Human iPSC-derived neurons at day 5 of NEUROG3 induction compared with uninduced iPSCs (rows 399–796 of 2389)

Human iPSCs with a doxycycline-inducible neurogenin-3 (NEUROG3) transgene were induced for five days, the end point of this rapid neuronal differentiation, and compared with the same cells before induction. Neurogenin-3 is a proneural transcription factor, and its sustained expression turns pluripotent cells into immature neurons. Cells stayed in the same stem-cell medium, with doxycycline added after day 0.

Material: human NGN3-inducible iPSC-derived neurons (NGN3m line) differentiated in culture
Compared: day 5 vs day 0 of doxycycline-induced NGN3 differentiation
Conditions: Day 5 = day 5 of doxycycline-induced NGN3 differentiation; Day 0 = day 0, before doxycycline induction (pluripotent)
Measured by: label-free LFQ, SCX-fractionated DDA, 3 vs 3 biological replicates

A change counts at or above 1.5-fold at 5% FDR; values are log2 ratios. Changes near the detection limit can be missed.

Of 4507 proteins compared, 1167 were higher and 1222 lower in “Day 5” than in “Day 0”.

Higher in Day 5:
symbol	accession	description	log2 fold change	same direction in
MARCKS	P29966	Myristoylated alanine-rich C-kinase substrate	+2.3	3/3
GBA1	P04062	Lysosomal acid glucosylceramidase	+2.3	3/3
ACADM	P11310	Medium-chain specific acyl-CoA dehydrogenase, mitochondrial	+2.3	3/3
SYT1	P21579	Synaptotagmin-1	+2.3	3/3
EPHB2	P29323	Ephrin type-B receptor 2	+2.3	3/3
LDB1	Q86U70	LIM domain-binding protein 1	+2.2	3/3
KLC2	Q9H0B6	Kinesin light chain 2	+2.2	3/3
PON2	Q15165	Serum paraoxonase/arylesterase 2	+2.2	3/3
PRKCD	Q05655	Protein kinase C delta type	+2.2	3/3
AHNAK	Q09666	Neuroblast differentiation-associated protein AHNAK	+2.1	3/3
HACD3	Q9P035	Very-long-chain (3R)-3-hydroxyacyl-CoA dehydratase 3	+2.1	3/3
ATP5F1D	P30049	ATP synthase F(1) complex subunit delta, mitochondrial	+2.1	3/3
FABP3	P05413	Fatty acid-binding protein, heart	+2.1	3/3
SCCPDH	Q8NBX0	Saccharopine dehydrogenase-like oxidoreductase	+2.1	3/3
ACTR1A	P61163	Alpha-centractin	+2.1	3/3
MYEF2	Q9P2K5	Myelin expression factor 2	+2.1	3/3
SLC12A2	P55011	Solute carrier family 12 member 2	+2.1	3/3
CEP170	Q5SW79	Centrosomal protein of 170 kDa	+2.1	3/3
NCS1	P62166	Neuronal calcium sensor 1	+2.1	3/3
ATM	Q13315	Serine-protein kinase ATM	+2.1	3/3
CACNA2D1	P54289	Voltage-dependent calcium channel subunit alpha-2/delta-1	+2.1	3/3
MACROH2A1	O75367	Core histone macro-H2A.1	+2.1	3/3
SLK	Q9H2G2	STE20-like serine/threonine-protein kinase	+2.1	3/3
H1-10	Q92522	Histone H1.10	+2.1	3/3
ZNF512	Q96ME7	Zinc finger protein 512	+2.0	3/3
HINT2	Q9BX68	Adenosine 5'-monophosphoramidase HINT2	+2.0	3/3
HAGH	Q16775	Hydroxyacylglutathione hydrolase, mitochondrial	+2.0	3/3
APMAP	Q9HDC9	Adipocyte plasma membrane-associated protein	+2.0	3/3
PREP	P48147	Prolyl endopeptidase	+2.0	3/3
SRSF3	P84103	Serine/arginine-rich splicing factor 3	+2.0	3/3
SLC25A11	Q02978	Mitochondrial 2-oxoglutarate/malate carrier protein	+2.0	3/3
RALY	Q9UKM9	RNA-binding protein Raly	+2.0	3/3
DDAH2	O95865	Putative hydrolase DDAH2	+2.0	3/3
TST	Q16762	Thiosulfate sulfurtransferase	+2.0	3/3
FSCN1	Q16658	Fascin	+2.0	3/3
ACTR10	Q9NZ32	Actin-related protein 10	+2.0	3/3
ATP1B1	P05026	Sodium/potassium-transporting ATPase subunit beta-1	+2.0	3/3
MSI1	O43347	RNA-binding protein Musashi homolog 1	+2.0	3/3
TACC2	E7EMZ9	Transforming acidic coiled-coil containing protein 2	+1.9	3/3
RAB2B	Q8WUD1	Ras-related protein Rab-2B	+1.9	3/3
KLC1	Q07866	Kinesin light chain 1	+1.9	3/3
SUGP2	Q8IX01	SURP and G-patch domain-containing protein 2	+1.9	3/3
H2AZ2/H2AZ1	Q71UI9	Histone H2A.V	+1.9	3/3
IGSF8	Q969P0	Immunoglobulin superfamily member 8	+1.9	3/3
ACAA1	P09110	3-ketoacyl-CoA thiolase, peroxisomal	+1.9	3/3
VIM	P08670	Vimentin	+1.9	3/3
FNDC3A	Q9Y2H6	Fibronectin type-III domain-containing protein 3A	+1.9	3/3
FAT3	Q8TDW7	Protocadherin Fat 3	+1.9	3/3
ARVCF	O00192	Splicing regulator ARVCF	+1.9	3/3
ACO2	Q99798	Aconitate hydratase, mitochondrial	+1.9	3/3
ROBO1	Q9Y6N7	Roundabout homolog 1	+1.9	3/3
MAP7D1	Q3KQU3	MAP7 domain-containing protein 1	+1.9	3/3
SH3BGRL3	Q9H299	SH3 domain-binding glutamic acid-rich-like protein 3	+1.9	3/3
RCN1	Q15293	Reticulocalbin-1	+1.9	3/3
CD59	P13987	CD59 glycoprotein	+1.9	3/3
MRPL43	Q8N983	Large ribosomal subunit protein mL43	+1.9	3/3
SLC12A7	Q9Y666	Solute carrier family 12 member 7	+1.9	3/3
NDUFS2	O75306	NADH dehydrogenase [ubiquinone] iron-sulfur protein 2, mitochondrial	+1.9	3/3
CORO2A	Q92828	Coronin-2A	+1.9	3/3
EPB41L5	Q9HCM4	Band 4.1-like protein 5	+1.9	3/3
RAP2B	P61225	Ras-related protein Rap-2b	+1.8	3/3
PDPK1/PDPK2P	O15530	3-phosphoinositide-dependent protein kinase 1	+1.8	3/3
HNRNPUL2	Q1KMD3	Heterogeneous nuclear ribonucleoprotein U-like protein 2	+1.8	3/3
DCTN2	Q13561	Dynactin subunit 2	+1.8	3/3
FAHD1	Q6P587	Oxaloacetate tautomerase FAHD1, mitochondrial	+1.8	3/3
HARS2	P49590	Histidine--tRNA ligase, mitochondrial	+1.8	3/3
LIMA1	Q9UHB6	LIM domain and actin-binding protein 1	+1.8	3/3
GNB1	P62873	Guanine nucleotide-binding protein G(I)/G(S)/G(T) subunit beta-1	+1.8	3/3
CBFB	Q13951	Core-binding factor subunit beta	+1.8	3/3
NAPA	P54920	Alpha-soluble NSF attachment protein	+1.8	3/3
MTMR6	Q9Y217	Phosphatidylinositol-3,5-bisphosphate 3-phosphatase MTMR6	+1.8	3/3
LACTB	P83111	Serine beta-lactamase-like protein LACTB, mitochondrial	+1.8	3/3
DYNC1H1	Q14204	Cytoplasmic dynein 1 heavy chain 1	+1.8	3/3
IDH2	P48735	Isocitrate dehydrogenase [NADP], mitochondrial	+1.8	3/3
IDH3G	P51553	Isocitrate dehydrogenase [NAD] subunit gamma, mitochondrial	+1.8	3/3
ABHD10	Q9NUJ1	Palmitoyl-protein thioesterase ABHD10, mitochondrial	+1.8	3/3
DECR1	Q16698	2,4-dienoyl-CoA reductase [(3E)-enoyl-CoA-producing], mitochondrial	+1.8	3/3
SORBS1	Q9BX66	Sorbin and SH3 domain-containing protein 1	+1.7	3/3
ATP6V0A1	Q93050	V-type proton ATPase 116 kDa subunit a 1	+1.7	3/3
ODR4	Q5SWX8	Protein odr-4 homolog	+1.7	3/3
RBM3	P98179	RNA-binding protein 3	+1.7	3/3
HSD17B10	Q99714	3-hydroxyacyl-CoA dehydrogenase type-2	+1.7	3/3
DCTN3	O75935	Dynactin subunit 3	+1.7	3/3
DYNLT1	P63172	Dynein light chain Tctex-type 1	+1.7	3/3
DCTN1	Q14203	Dynactin subunit 1	+1.7	3/3
NAGK	Q9UJ70	N-acetyl-D-glucosamine kinase	+1.7	3/3
DCTN5	Q9BTE1	Dynactin subunit 5	+1.7	3/3
SUCLG1	P53597	Succinate--CoA ligase [ADP/GDP-forming] subunit alpha, mitochondrial	+1.7	3/3
PC	P11498	Pyruvate carboxylase, mitochondrial	+1.7	3/3
AK1	P00568	Adenylate kinase isoenzyme 1	+1.7	3/3
SEPTIN6	Q14141	Septin-6	+1.7	3/3
ATP5F1A	P25705	ATP synthase F(1) complex subunit alpha, mitochondrial	+1.7	3/3
PLXNB2	O15031	Plexin-B2	+1.7	3/3
DYNLRB1	Q9NP97	Dynein light chain roadblock-type 1	+1.7	3/3
CD55	P08174	Complement decay-accelerating factor	+1.7	3/3
SLC25A4	P12235	ADP/ATP translocase 1	+1.7	3/3
CD200	P41217	OX-2 membrane glycoprotein	+1.7	3/3
RBM15B	Q8NDT2	Putative RNA-binding protein 15B	+1.7	3/3
SRSF7	Q16629	Serine/arginine-rich splicing factor 7	+1.7	3/3
MACF1	H3BQK9	Microtubule actin crosslinking factor 1	+1.7	3/3

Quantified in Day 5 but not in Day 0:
gene	accession	description	replicates detected
CRACD	Q6ZU35	Capping protein-inhibiting regulator of actin dynamics	3/3
FXN	Q16595	Frataxin, mitochondrial	3/3
GPRIN1	Q7Z2K8	G protein-regulated inducer of neurite outgrowth 1	3/3
MAP4K4	C9J840		3/3
CELSR2	Q9HCU4	Cadherin EGF LAG seven-pass G-type receptor 2	3/3
LRCH1	Q9Y2L9	Leucine-rich repeat and calponin homology domain-containing protein 1	3/3
EEPD1	Q7L9B9	Endonuclease/exonuclease/phosphatase family domain-containing protein 1	3/3
NT5DC2	Q9H857	5'-nucleotidase domain-containing protein 2	3/3
NRCAM	Q92823	Neuronal cell adhesion molecule	3/3
UNC45B	Q8IWX7	Protein unc-45 homolog B	3/3
RAB3D	O95716	Ras-related protein Rab-3D	3/3
NGFR	P08138	Tumor necrosis factor receptor superfamily member 16	3/3
IGSF3	O75054	Immunoglobulin superfamily member 3	3/3
CDH12	P55289	Cadherin-12	3/3
SLC36A1	Q7Z2H8	Proton-coupled amino acid transporter 1	3/3
TMEM132E	Q6IEE7	Transmembrane protein 132E	3/3
PHC2	Q8IXK0	Polyhomeotic-like protein 2	3/3
ABAT	P80404	4-aminobutyrate aminotransferase, mitochondrial	3/3
HECW2	Q9P2P5	E3 ubiquitin-protein ligase HECW2	3/3
STX1A	Q16623	Syntaxin-1A	3/3
CWC15	Q9P013	Spliceosome-associated protein CWC15 homolog	3/3
USF2	Q15853	Upstream stimulatory factor 2	3/3
CADPS	Q9ULU8	Calcium-dependent secretion activator 1	3/3
ABHD16A	O95870	Phosphatidylserine lipase ABHD16A	3/3
KCTD12	Q96CX2	BTB/POZ domain-containing protein KCTD12	3/3
SIPA1L2	Q9P2F8	Signal-induced proliferation-associated 1-like protein 2	3/3
BAZ2B	Q9UIF8	Bromodomain adjacent to zinc finger domain protein 2B	3/3
PEAK1	Q9H792	Inactive tyrosine-protein kinase PEAK1	3/3
CD99L2	Q8TCZ2	CD99 antigen-like protein 2	3/3
TRIM3	O75382	Tripartite motif-containing protein 3	3/3
PDLIM4	P50479	PDZ and LIM domain protein 4	3/3
GMIP	Q9P107	GEM-interacting protein	3/3
KPNA5	O15131	Importin subunit alpha-6	3/3
ZNF385A	Q96PM9	Zinc finger protein 385A	3/3
MAPT	P10636	Microtubule-associated protein tau	3/3
ALG9	Q9H6U8	Alpha-1,2-mannosyltransferase ALG9	3/3
NPTX2	P47972	Neuronal pentraxin-2	3/3
PDK2	Q15119	[Pyruvate dehydrogenase (acetyl-transferring)] kinase isozyme 2, mitochondrial	3/3
CORO2B	Q9UQ03	Coronin-2B	3/3
GDPD1	Q8N9F7	Lysophospholipase D GDPD1	3/3
FYN	P06241	Tyrosine-protein kinase Fyn	3/3
KDM1B	Q8NB78	Lysine-specific histone demethylase 2	3/3
ACADS	P16219	Short-chain specific acyl-CoA dehydrogenase, mitochondrial	3/3
SYT11	Q9BT88	Synaptotagmin-11	3/3
MTFR1L	Q9H019	Mitochondrial fission regulator 1-like	3/3
SBF1	O95248	Myotubularin-related protein 5	3/3
NECAB2	Q7Z6G3	N-terminal EF-hand calcium-binding protein 2	3/3
ROBO2	Q9HCK4	Roundabout homolog 2	3/3
CIZ1	Q9ULV3	Cip1-interacting zinc finger protein	3/3
EFNB2	P52799	Ephrin-B2	3/3
SEMA6D	Q8NFY4	Semaphorin-6D	3/3
TPPP3	Q9BW30	Tubulin polymerization-promoting protein family member 3	3/3
MDK	P21741	Midkine	3/3
IGFBPL1	Q8WX77	Insulin-like growth factor-binding protein-like 1	3/3
MAP2	P11137	Microtubule-associated protein 2	3/3
THBS3	P49746	Thrombospondin-3	3/3
MYT1	Q01538	Myelin transcription factor 1	3/3
HTRA2	O43464	Serine protease HTRA2, mitochondrial	3/3
OXSM	Q9NWU1	3-oxoacyl-[acyl-carrier-protein] synthase, mitochondrial	3/3
GPC1	P35052	Glypican-1	3/3
WASHC3	Q9Y3C0	WASH complex subunit 3	3/3
FMN2	Q9NZ56	Formin-2	3/3
EBF2	Q9HAK2	Transcription factor COE2	3/3
ATP2B2	Q01814	Plasma membrane calcium-transporting ATPase 2	3/3
RFTN1	Q14699	Raftlin	3/3
ALPG/ALPP	P10696	Alkaline phosphatase, germ cell type	3/3
STON2	Q8WXE9	Stonin-2	3/3
NFASC	O94856	Neurofascin	3/3
NDRG4	Q9ULP0	Protein NDRG4	3/3
EPHA5	P54756	Ephrin type-A receptor 5	3/3
CRYBG3	Q68DQ2	Very large A-kinase anchor protein	3/3
EBF1	E5RFQ1	Transcription factor COE1	3/3
MTX3	Q5HYI7	Metaxin-3	3/3
FKBP7	Q9Y680	Peptidyl-prolyl cis-trans isomerase FKBP7	3/3
PIP5K1C	O60331	Phosphatidylinositol 4-phosphate 5-kinase type-1 gamma	3/3
PLCL2	Q9UPR0	Inactive phospholipase C-like protein 2	3/3
PURA	Q00577	Transcriptional activator protein Pur-alpha	3/3
CRELD1	Q96HD1	Protein disulfide isomerase CRELD1	3/3
NACAD	O15069	NAC-alpha domain-containing protein 1	3/3
CLPTM1L	Q96KA5	Lipid scramblase CLPTM1L	3/3
HSPA12A	O43301	Heat shock 70 kDa protein 12A	3/3
MYO7A	Q13402	Unconventional myosin-VIIa	3/3
PHYHIP	Q92561	Phytanoyl-CoA hydroxylase-interacting protein	3/3
TMX4	Q9H1E5	Thioredoxin-related transmembrane protein 4	3/3
CBX8	Q9HC52	Chromobox protein homolog 8	3/3
POU3F2	P20265	POU domain, class 3, transcription factor 2	3/3
SMPD3	Q9NY59	Sphingomyelin phosphodiesterase 3	3/3
ONECUT2	O95948	One cut domain family member 2	3/3
TPRG1L	Q5T0D9	Tumor protein p63-regulated gene 1-like protein	3/3
NKAP	Q8N5F7	NF-kappa-B-activating protein	3/3
WDR37	Q9Y2I8	WD repeat-containing protein 37	3/3
ST18	O60284	Suppression of tumorigenicity 18 protein	3/3
RUNDC3A	Q59EK9	RUN domain-containing protein 3A	3/3
STX2	P32856	Syntaxin-2	3/3
CELF3	Q5SZQ8	CUGBP Elav-like family member 3	3/3
ATL1	Q8WXF7	Atlastin-1	3/3
THSD7B	Q9C0I4	Thrombospondin type-1 domain-containing protein 7B	3/3
LZTS1	Q9Y250	Leucine zipper putative tumor suppressor 1	3/3
SCG3	Q8WXD2	Secretogranin-3	3/3

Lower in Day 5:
symbol	protein id	protein name	log2 fold change	same direction in
PRIM1	P49642	DNA primase small subunit	-2.0	3/3
ZNF217	O75362	Zinc finger protein 217	-2.0	3/3
SIRT1	Q96EB6	NAD-dependent protein deacetylase sirtuin-1	-1.9	3/3
TJP2	Q9UDY2	Tight junction protein 2	-1.9	3/3
PRIM2	P49643	DNA primase large subunit	-1.9	3/3
UGP2	Q16851	UTP--glucose-1-phosphate uridylyltransferase	-1.9	3/3
FKBP5	Q13451	Peptidyl-prolyl cis-trans isomerase FKBP5	-1.9	3/3
NT5DC1	Q5TFE4	5'-nucleotidase domain-containing protein 1	-1.9	3/3
TFRC	P02786	Transferrin receptor protein 1	-1.9	3/3
NUP210	Q8TEM1	Nuclear pore membrane glycoprotein 210	-1.9	3/3
SPAG7	O75391	Sperm-associated antigen 7	-1.9	3/3
SMYD5	Q6GMV2	Protein-lysine N-trimethyltransferase SMYD5	-1.9	2/2
ARRB1	P49407	Beta-arrestin-1	-1.9	2/2
CHEK2	O96017	Serine/threonine-protein kinase Chk2	-1.9	2/2
QKI	Q96PU8	KH domain-containing RNA-binding protein QKI	-1.9	3/3
GPATCH4	Q5T3I0	G patch domain-containing protein 4	-1.9	3/3
PINX1	Q96BK5	PIN2/TERF1-interacting telomerase inhibitor 1	-1.9	3/3
EIF2AK2	P19525	Interferon-induced, double-stranded RNA-activated protein kinase	-1.9	3/3
PYGL	P06737	Glycogen phosphorylase, liver form	-1.9	3/3
NQO1	P15559	NAD(P)H dehydrogenase [quinone] 1	-1.9	2/2
RPUSD2	Q8IZ73	Pseudouridylate synthase RPUSD2	-1.9	3/3
RCC2	Q9P258	Protein RCC2	-1.9	3/3
MSH6	P52701	DNA mismatch repair protein Msh6	-1.9	3/3
MSH2	P43246	DNA mismatch repair protein Msh2	-1.9	3/3
RIF1	Q5UIP0	Telomere-associated protein RIF1	-1.9	3/3
NACC1	Q96RE7	Nucleus accumbens-associated protein 1	-1.9	3/3
TRMT1	Q9NXH9	tRNA (guanine(26)-N(2))-dimethyltransferase	-1.8	3/3
PCNA	P12004	Proliferating cell nuclear antigen	-1.8	3/3
DDAH1	O94760	N(G),N(G)-dimethylarginine dimethylaminohydrolase 1	-1.8	3/3
PLCB3	Q01970	1-phosphatidylinositol 4,5-bisphosphate phosphodiesterase beta-3	-1.8	3/3
DPPA4	Q7L190	Developmental pluripotency-associated protein 4	-1.8	3/3
TOP2A	P11388	DNA topoisomerase 2-alpha	-1.8	3/3
MCM2	P49736	DNA replication licensing factor MCM2	-1.8	3/3
KRT8	P05787	Keratin, type II cytoskeletal 8	-1.8	3/3
LPP	Q93052	Lipoma-preferred partner	-1.8	3/3
NUFIP2	Q7Z417	FMR1-interacting protein NUFIP2	-1.8	3/3
GPX8	Q8TED1	Probable glutathione peroxidase 8	-1.8	2/2
KIF4A	O95239	Chromosome-associated kinesin KIF4A	-1.8	3/3
KDM4A	O75164	Lysine-specific demethylase 4A	-1.8	3/3
FABP5	Q01469	Fatty acid-binding protein 5	-1.8	3/3
RIOK2	Q9BVS4	Serine/threonine-protein kinase RIO2	-1.8	3/3
HLA-A	P04439	HLA class I histocompatibility antigen, A alpha chain	-1.8	2/2
SAMHD1	Q9Y3Z3	Deoxynucleoside triphosphate triphosphohydrolase SAMHD1	-1.8	3/3
SMAP	O00193	Small acidic protein	-1.8	3/3
CFDP1	Q9UEE9	Craniofacial development protein 1	-1.8	2/2
GSN	P06396	Gelsolin	-1.7	3/3
KIF11	P52732	Kinesin-like protein KIF11	-1.7	3/3
DUT	P33316	Deoxyuridine 5'-triphosphate nucleotidohydrolase, mitochondrial	-1.7	3/3
NHERF1	O14745	Na(+)/H(+) exchange regulatory cofactor NHE-RF1	-1.7	3/3
LARP4	Q71RC2	La-related protein 4	-1.7	3/3
TSR1	Q2NL82	Pre-rRNA-processing protein TSR1 homolog	-1.7	3/3
CDV3	Q9UKY7	Protein CDV3 homolog	-1.7	3/3
TKT	P29401	Transketolase	-1.7	3/3
MCMBP	Q9BTE3	Mini-chromosome maintenance complex-binding protein	-1.7	3/3
PGM2	Q96G03	Phosphopentomutase	-1.7	3/3
EFHD2	Q96C19	EF-hand domain-containing protein D2	-1.7	3/3
ATXN2	Q99700	Ataxin-2	-1.7	2/2
TCEA1	P23193	Transcription elongation factor A protein 1	-1.7	3/3
UNG	P13051	Uracil-DNA glycosylase	-1.7	2/2
UPF3B	Q9BZI7	Regulator of nonsense transcripts 3B	-1.7	3/3
UBXN7	O94888	UBX domain-containing protein 7	-1.7	3/3
PRDX6	P30041	Peroxiredoxin-6	-1.7	3/3
MCM4	P33991	DNA replication licensing factor MCM4	-1.7	3/3
LTA4H	P09960	Leukotriene A-4 hydrolase	-1.7	3/3
HMBS	P08397	Porphobilinogen deaminase	-1.7	3/3
DAG1	Q14118	Dystroglycan 1	-1.7	3/3
LRBA	P50851	Lipopolysaccharide-responsive and beige-like anchor protein	-1.7	3/3
EIF2AK4	Q9P2K8	eIF-2-alpha kinase GCN2	-1.7	3/3
ZNF106	Q9H2Y7	Zinc finger protein 106	-1.6	3/3
CBS	P35520	Cystathionine beta-synthase	-1.6	3/3
SBNO1	A3KN83	Protein strawberry notch homolog 1	-1.6	2/2
MAP7D3	Q8IWC1	MAP7 domain-containing protein 3	-1.6	2/2
PSMG3	Q9BT73	Proteasome assembly chaperone 3	-1.6	2/2
CHLSN	Q9BRJ6	Protein cholesin	-1.6	3/3
JPT2	Q9H910	Jupiter microtubule associated homolog 2	-1.6	3/3
UTRN	P46939	Utrophin	-1.6	2/2
UBAP2	Q5T6F2	Ubiquitin-associated protein 2	-1.6	3/3
FKBP4	Q02790	Peptidyl-prolyl cis-trans isomerase FKBP4	-1.6	3/3
ECPAS	Q5VYK3	Proteasome adapter and scaffold protein ECM29	-1.6	3/3
GINS2	Q9Y248	DNA replication complex GINS protein PSF2	-1.6	3/3
CENPH	Q9H3R5	Centromere protein H	-1.6	2/2
BLM	P54132	RecQ-like DNA helicase BLM	-1.6	2/2
RPS21	P63220	Small ribosomal subunit protein eS21	-1.6	3/3
TNRC6B	Q9UPQ9	Trinucleotide repeat-containing gene 6B protein	-1.6	2/2
NUF2	Q9BZD4	Kinetochore protein Nuf2	-1.6	2/2
HACL1	Q9UJ83	2-hydroxyacyl-CoA lyase 1	-1.6	3/3
RPS19	P39019	Small ribosomal subunit protein eS19	-1.6	3/3
OTUD4	Q01804	OTU domain-containing protein 4	-1.6	3/3
EDRF1	Q3B7T1	Erythroid differentiation-related factor 1	-1.6	3/3
SH3BGRL	O75368	Adapter SH3BGRL	-1.6	3/3
UCHL1	P09936	Ubiquitin carboxyl-terminal hydrolase isozyme L1	-1.6	3/3
HPRT1	P00492	Hypoxanthine-guanine phosphoribosyltransferase	-1.6	3/3
SERBP1	Q8NC51	SERPINE1 mRNA-binding protein 1	-1.6	3/3
YTHDF2	Q9Y5A9	YTH domain-containing family protein 2	-1.5	3/3
GGCT	O75223	Gamma-glutamylcyclotransferase	-1.5	3/3
NAA15	Q9BXJ9	N-alpha-acetyltransferase 15, NatA auxiliary subunit	-1.5	3/3
ZNF622	Q969S3	Cytoplasmic 60S subunit biogenesis factor ZNF622	-1.5	3/3
LSM14B	Q9BX40	Protein LSM14 homolog B	-1.5	3/3
EIF4H	Q15056	Eukaryotic translation initiation factor 4H	-1.5	3/3
PHAX	Q9H814	Phosphorylated adapter RNA export protein	-1.5	2/2

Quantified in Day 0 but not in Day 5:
gene	protein id	description	replicates detected
UBE2T	Q9NPD8	Ubiquitin-conjugating enzyme E2 T	3/3
TAF7	Q15545	Transcription initiation factor TFIID subunit 7	3/3
INPP5B	P32019	Type II inositol 1,4,5-trisphosphate 5-phosphatase	3/3
RNASEH2C	Q8TDP1	Ribonuclease H2 subunit C	3/3
ARPP19	P56211	cAMP-regulated phosphoprotein 19	3/3
EPHA1	P21709	Ephrin type-A receptor 1	3/3
STOM	P27105	Stomatin	3/3
CENPE	Q02224	Centromere-associated protein E	3/3
JMJD1C	Q15652	Probable JmjC domain-containing histone demethylation protein 2C	3/3
SLC20A1	Q8WUM9	Sodium-dependent phosphate transporter 1	3/3
DCP2	Q8IU60	m7GpppN-mRNA hydrolase	3/3
SPECC1	Q5M775	Cytospin-B	3/3
ZFP42	Q96MM3	Zinc finger protein 42 homolog	3/3
PKIB	Q9C010	cAMP-dependent protein kinase inhibitor beta	3/3
CDCA5	Q96FF9	Sororin	3/3
VWA5A	O00534	von Willebrand factor A domain-containing protein 5A	3/3
SYT2	Q8N9I0	Synaptotagmin-2	3/3
TRIP6	Q15654	Thyroid receptor-interacting protein 6	3/3
OBSL1	O75147	Obscurin-like protein 1	3/3
ZNHIT6	Q9NWK9	Box C/D snoRNA protein 1	3/3
OSBPL10	Q9BXB5	Oxysterol-binding protein-related protein 10	3/3
KHDC4	Q7Z7F0	KH homology domain-containing protein 4	3/3
ARHGAP8	P85298	Rho GTPase-activating protein 8	3/3
PRPF39	Q86UA1	Pre-mRNA-processing factor 39	3/3
GTF2E2	P29084	Transcription initiation factor IIE subunit beta	3/3
TP53BP2	Q13625	Apoptosis-stimulating of p53 protein 2	3/3
JADE1	Q6IE81	Protein Jade-1	3/3
CIT	O14578	Citron Rho-interacting kinase	3/3
CEP135	Q66GS9	Centrosomal protein of 135 kDa	3/3
CA2	P00918	Carbonic anhydrase 2	3/3
TFDP1	Q14186	Transcription factor Dp-1	3/3
HOOK1	Q9UJC3	Protein Hook homolog 1	3/3
SEPTIN8	Q92599	Septin-8	3/3
RBM47	A0AV96	RNA-binding protein 47	3/3
IFITM2	Q01629	Interferon-induced transmembrane protein 2	3/3
SYT6	Q5T7P8	Synaptotagmin-6	3/3
IDO1	P14902	Indoleamine 2,3-dioxygenase 1	3/3
SELENBP1	Q13228	Methanethiol oxidase	3/3
CDC7	O00311	Cell division cycle 7-related protein kinase	3/3
PARG	Q86W56	Poly(ADP-ribose) glycohydrolase	3/3
AP1S2	P56377	AP-1 complex subunit sigma-2	3/3
MANBA	O00462	Beta-mannosidase	3/3
MYSM1	Q5VVJ2	Deubiquitinase MYSM1	3/3
ATP1A2	P50993	Sodium/potassium-transporting ATPase subunit alpha-2	3/3
SPDL1	Q96EA4	Protein Spindly	3/3
RAD18	Q9NS91	E3 ubiquitin-protein ligase RAD18	3/3
CAND2	O75155	Cullin-associated NEDD8-dissociated protein 2	3/3
RAD51AP1	Q96B01	RAD51-associated protein 1	3/3
NUSAP1	Q9BXS6	Nucleolar and spindle-associated protein 1	3/3
PIPOX	Q9P0Z9	Peroxisomal sarcosine oxidase	3/3
NBEAL2	Q6ZNJ1	Neurobeachin-like protein 2	3/3
LCK	P06239	Tyrosine-protein kinase Lck	3/3
MAPKAPK3	Q16644	MAP kinase-activated protein kinase 3	3/3
CHMP2B	Q9UQN3	Charged multivesicular body protein 2b	3/3
MID1	O15344	E3 ubiquitin-protein ligase Midline-1	3/3
CHML	P26374	Rab proteins geranylgeranyltransferase component A 2	3/3
UBXN6	Q9BZV1	UBX domain-containing protein 6	3/3
RNASEH2B	Q5TBB1	Ribonuclease H2 subunit B	3/3
GINS1	Q14691	DNA replication complex GINS protein PSF1	3/3
SPINT2	O43291	Kunitz-type protease inhibitor 2	3/3
CUTC	Q9NTM9	Copper homeostasis protein cutC homolog	3/3
PITHD1	Q9GZP4	PITH domain-containing protein 1	3/3
TRIM65	Q6PJ69	E3 ubiquitin-protein ligase TRIM65	3/3
OSGEP	Q9NPF4	tRNA N6-adenosine threonylcarbamoyltransferase	3/3
WDCP	Q9H6R7	WD repeat and coiled-coil-containing protein	3/3
FAM111B	Q6SJ93	Serine protease FAM111B	3/3
DOHH	Q9BU89	Deoxyhypusine hydroxylase	3/3
MAGED1	Q9Y5V3	Melanoma-associated antigen D1	3/3
PBX1	P40424	Pre-B-cell leukemia transcription factor 1	3/3
TOM1L1	O75674	TOM1-like protein 1	3/3
STX6	O43752	Syntaxin-6	3/3
CCNB2	O95067	G2/mitotic-specific cyclin-B2	3/3
LIMD1	Q9UGP4	LIM domain-containing protein 1	3/3
KIF18B	Q86Y91	Kinesin-like protein KIF18B	3/3
FAM169A	Q9Y6X4	Soluble lamin-associated protein of 75 kDa	3/3
ALMS1	Q8TCU4	Centrosome-associated protein ALMS1	3/3
FREM2	Q5SZK8	FRAS1-related extracellular matrix protein 2	3/3
SFRP2	Q96HF1	Secreted frizzled-related protein 2	3/3
ARHGEF10	O15013	Rho guanine nucleotide exchange factor 10	3/3
TTLL4	Q14679	Tubulin monoglutamylase TTLL4	3/3
PAPOLG	Q9BWT3	Poly(A) polymerase gamma	3/3
RHPN2	Q8IUC4	Rhophilin-2	3/3
APTX	Q7Z2E3	Aprataxin	3/3
CCNH	P51946	Cyclin-H	3/3
TIMELESS	Q9UNS1	Protein timeless homolog	3/3
CTNNAL1	Q9UBT7	Alpha-catulin	3/3
RNASET2	O00584	Ribonuclease T2	3/3
SPAG5	Q96R06	Sperm-associated antigen 5	3/3
CEP131	Q9UPN4	Centrosomal protein of 131 kDa	3/3
PAPSS2	O95340	Bifunctional 3'-phosphoadenosine 5'-phosphosulfate synthase 2	3/3
SIPA1L1	O43166	Signal-induced proliferation-associated 1-like protein 1	3/3
HLTF	Q14527	Helicase-like transcription factor	3/3
CLSPN	Q9HAW4	Claspin	3/3
SULT1A4/SULT1A3	P0DMN0	Sulfotransferase 1A4	3/3
ASAP3	Q8TDY4	Arf-GAP with SH3 domain, ANK repeat and PH domain-containing protein 3	3/3
FAM83D	Q9H4H8	Protein FAM83D	3/3
ARAP3	Q8WWN8	Arf-GAP with Rho-GAP domain, ANK repeat and PH domain-containing protein 3	3/3
N4BP3	O15049	NEDD4-binding protein 3	3/3
PXDN	Q92626	Peroxidasin homolog	3/3